Title: NDUFB6, NADH:ubiquinone oxidoreductase subunit B6 in Chlorocebus sabaeus

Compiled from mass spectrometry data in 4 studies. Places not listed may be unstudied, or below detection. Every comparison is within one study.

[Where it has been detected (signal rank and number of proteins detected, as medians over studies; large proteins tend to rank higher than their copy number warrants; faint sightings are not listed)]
• Vero E6 cells — #2200 of 5100 (2 studies, 1800 to 2500)
• Vero E6 cells (Chlorocebus sabaeus with Severe acute respiratory syndrome coronavirus 2) — #2800 of 4400 (3 studies, 2000 to 2900)
• COS-7 cells — #4300 of 7900 (1 study)